== SM with a 24:2 acyl chain ==

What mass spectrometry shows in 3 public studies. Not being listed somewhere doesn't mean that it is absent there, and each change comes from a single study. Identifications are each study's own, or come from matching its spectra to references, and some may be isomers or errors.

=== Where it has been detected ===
- liver (Mus musculus) [2 studies]
- epididymal adipose tissue (Mus musculus) [1 study]
- cerebral cortex (Mus musculus) [1 study]
- skeletal muscle (Mus musculus) [1 study]